# CSTF64 – Cleavage stimulating factor 64, Arabidopsis thaliana

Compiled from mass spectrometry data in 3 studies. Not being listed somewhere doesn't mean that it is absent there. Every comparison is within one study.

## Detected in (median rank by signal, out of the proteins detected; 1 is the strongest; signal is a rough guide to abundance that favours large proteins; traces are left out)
whole plant — #5000 of 10000 (1 study)

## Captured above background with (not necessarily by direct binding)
GBPL3-TurboID-3HA pull-down vs wild-type control pull-down — streptavidin pull-downs from biotin-treated 7-day-old Arabidopsis thaliana seedlings — quantified only in GBPL3 bait (n=2)
pri-miR159a stem-loop RNA pull-down vs empty beads — streptavidin bead pull-downs of nucleoplasmic extracts from aerial parts of 14-day-old Arabidopsis thaliana Col-0 plants — quantified only in MIR159a stem-loop (n=4)